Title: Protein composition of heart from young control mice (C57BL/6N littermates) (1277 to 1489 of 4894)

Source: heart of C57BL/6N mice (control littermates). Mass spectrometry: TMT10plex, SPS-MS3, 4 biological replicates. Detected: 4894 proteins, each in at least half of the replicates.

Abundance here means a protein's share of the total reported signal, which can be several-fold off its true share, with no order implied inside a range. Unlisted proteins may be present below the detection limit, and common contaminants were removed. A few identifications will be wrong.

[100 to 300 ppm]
Abcf2 [Q99LE6]
Acad12 [D3Z7X0]
Add3 [Q9QYB5]
Afg1l [Q3V384]
Aldh18a1 [Q9Z110]
Ankrd17 [Q99NH0]
Anpep [P97449]
Arpin [Q9D0A3]
As3mt [Q91WU5]
Atp5mk [Q78IK2]
Atp6v1a [P50516]
Bag2 [Q91YN9]
Chmp2a [Q9DB34]
Clasp2 [Q8BRT1]
Clint1 [Q99KN9]
Clpp [O88696]
Cnn2 [Q08093]
Cse1l [Q9ERK4]
Cul5 [Q9D5V5]
Cux1 [P53564]
Dcakd [Q8BHC4]
Dglucy [Q8BH86]
Dnaja4 [Q9JMC3]
Dnajc28 [Q8VCE1]
Dusp3 [Q9D7X3]
Dync1li2 [Q6PDL0]
Echdc3 [Q9D7J9]
Edf1 [Q9JMG1]
Eif3h [Q91WK2]
Fahd1 [Q8R0F8]
Fblim1 [Q71FD7]
Fdxr [Q61578]
Glrx2 [Q923X4]
Gpx1 [P11352]
Gpx4 [O70325]
Gtpbp1 [O08582]
Hcls1 [P49710]
Hectd1 [Q69ZR2]
Hscb [Q8K3A0]
Hypk [Q9CR41]
Ighg2b [P01867]
Ipo7 [Q9EPL8]
Isca1 [Q9D924]
Lpl [P11152]
Mki67 [E9PVX6]
Mmrn2 [A6H6E2]
Mrpl40 [Q9Z2Q5]
Mrpl41 [Q9CQN7]
Mrps18a [Q99N85]
Nampt [Q99KQ4]
Ndufaf3 [Q9JKL4]
Ndufb7 [Q9CR61]
Ndufb8 [Q9D6J5]
Nenf [Q9CQ45]
Nhlrc2 [Q8BZW8]
Nudt5 [Q9JKX6]
Pcnp [Q6P8I4]
Pcnt [P48725]
Pcyt1a [P49586]
Pdk2 [Q9JK42]
Pdlim4 [P70271]
Pfdn1 [Q9CWM4]
Pfdn6 [Q03958]
Pgd [Q9DCD0]
Pgm2 [Q7TSV4]
Picalm [Q7M6Y3]
Polr2a [P08775]
Ppil1 [Q9D0W5]
Ppp3ca [P63328]
Ppp5c [Q60676]
Prkaa2 [Q8BRK8]
Prpf6 [Q91YR7]
Psmd7 [P26516]
Ptcd3 [Q14C51]
Uncharacterized protein FLJ45252 homolog (Q6PIU9)
Ranbp3 [Q9CT10]
Rcn3 [Q8BH97]
Reep5 [Q60870]
Rnh1 [Q91VI7]
Rps5 [P97461]
Rufy1 [Q8BIJ7]
Slain2 [Q8CI08]
Slc8a1 [P70414]
Smtn [Q921U8]
Snw1 [Q9CSN1]
Snx12 [O70493]
Son [Q9QX47]
Srsf4 [Q8VE97]
Tars3 [Q8BLY2]
Tf [Q921I1]
Timm9 [Q9WV98]
Tom1 [O88746]
Tomm34 [Q9CYG7]
Tpp2 [Q64514]
Tsc22d4 [Q9EQN3]
Tubb2a [Q7TMM9]
Txnrd2 [Q9JLT4]
Ubap2 [Q91VX2]
Ube2n [P61089]
Uqcc2 [Q9CQY6]
Vps4a [Q8VEJ9]
Wars1 [P32921]
Wbp11 [Q923D5]

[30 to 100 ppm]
Abhd11 [Q8K4F5]
Acadsb [Q9DBL1]
Agk [Q9ESW4]
Ahcyl1 [Q80SW1]
Akap13 [E9Q394]
Arhgef12 [Q8R4H2]
Arhgef7 [Q9ES28]
Arvcf [P98203]
Atrx [Q61687]
Bag6 [Q9Z1R2]
Bcat2 [O35855]
Cab39 [Q06138]
Cacnb2 [Q8CC27]
Caskin2 [Q8VHK1]
Cav1 [P49817]
Ccar1 [Q8CH18]
Ccdc51 [Q3URS9]
Ccdc93 [Q7TQK5]
Chordc1 [Q9D1P4]
Chp1 [P61022]
Col4a2 [P08122]
Copb2 [O55029]
Cops3 [O88543]
Cox16 [Q9CR63]
Cox19 [Q8K0C8]
Cpne1 [Q8C166]
Crk [Q64010]
Cul3 [Q9JLV5]
Dctn3 [Q9Z0Y1]
Dhx30 [Q99PU8]
Dock7 [Q8R1A4]
Eif2a [Q8BJW6]
Enah [E9QKR1]
Farsa [Q8C0C7]
Fech [P22315]
Fkbp2 [P45878]
Flot1 [O08917]
Fubp3 [A2AJ72]
Grsf1 [Q8C5Q4]
Gstk1 [Q9DCM2]
Gtf2f2 [Q8R0A0]
Guk1 [Q64520]
Hdgfl2 [Q3UMU9]
Hnrnpll [Q921F4]
Hspb6 [Q5EBG6]
Igkc [P01837]
Ik [Q9Z1M8]
Impa1 [O55023]
Irf2bp2 [E9Q1P8]
Isca2 [Q9DCB8]
Itih1 [Q61702]
Khdrbs1 [Q60749]
Krt7 [Q9DCV7]
Larp7 [Q05CL8]
Lcp1 [Q61233]
Lrg1 [Q91XL1]
Lrrc59 [Q922Q8]
Lzic [Q8K3C3]
Map2k1 [P31938]
Mapkapk2 [P49138]
Mcat [Q8R3F5]
Mcf2l [D3YUF4]
Mcur1 [Q9CXD6]
Mpc2 [Q9D023]
Mprip [Q5SWZ5]
Mpst [Q99J99]
Mrpl16 [Q99N93]
Mrpl17 [Q9D8P4]
Mrpl37 [Q921S7]
Mrps33 [Q9D2R8]
Mtx2 [O88441]
Nceh1 [Q8BLF1]
Nck2 [O55033]
Nop58 [Q6DFW4]
Oplah [Q8K010]
Optn [Q8K3K8]
Pcp4l1 [Q6W8Q3]
Pfdn2 [O70591]
Plcg1 [Q62077]
Pnkp [Q9JLV6]
Ppp2r5d [Q91V89]
Prxl2b [Q9DB60]
Ptms [Q9D0J8]
Ptrh2 [Q8R2Y8]
Pycr2 [Q922Q4]
Rbm17 [Q8JZX4]
Rbm20 [Q3UQS8]
Rbm39 [Q8VH51]
Rilp [Q5ND29]
Rpl22 [P67984]
Rsu1 [Q01730]
S100a1 [P56565]
Scarb2 [O35114]
Septin8 [Q8CHH9]
Serhl [Q9EPB5]
Serpina1b [P22599]
Slc25a22 [Q9D6M3]
Smchd1 [Q6P5D8]
Snx5 [Q9D8U8]
Srsf5 [O35326]
Stk24 [Q99KH8]
Tpd52 [Q62393]
Trim54 [Q9ERP3]
Ube2v2 [Q9D2M8]
Urod [P70697]
Vamp3 [P63024]
Vps13c [Q8BX70]
Ybx1 [P62960]
Ywhab [Q9CQV8]
Zyx [Q62523]